## ccdc93 – Coiled-coil domain-containing protein 93, Danio rerio [A0A8M3B5S9]

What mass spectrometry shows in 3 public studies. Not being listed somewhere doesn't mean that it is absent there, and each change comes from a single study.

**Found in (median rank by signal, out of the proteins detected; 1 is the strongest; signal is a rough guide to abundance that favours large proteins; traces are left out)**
  embryo	rank 1600 of 3800 (1 study)
  liver	rank 1900 of 5200 (1 study)
  sperm	rank 2800 of 4700 (1 study)